**ppa2, inorganic diphosphatase, Xenopus tropicalis**

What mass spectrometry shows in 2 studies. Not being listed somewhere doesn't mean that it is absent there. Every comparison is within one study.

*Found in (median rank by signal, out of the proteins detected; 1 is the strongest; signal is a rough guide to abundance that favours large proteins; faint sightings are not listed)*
- embryo | rank 420 of 1900 (1 study)
- toe tip | rank 660 of 2300 (1 study)
- toe tip with claw | rank 790 of 2100 (1 study)
- back skin | rank 1000 of 2100 (1 study)

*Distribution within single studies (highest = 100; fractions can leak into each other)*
- toe tip 100, toe tip with claw 70, back skin 41

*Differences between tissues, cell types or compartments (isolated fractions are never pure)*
- Xenopus tropicalis; clawless outer toe tips vs back skin: 2.4× higher (n=3)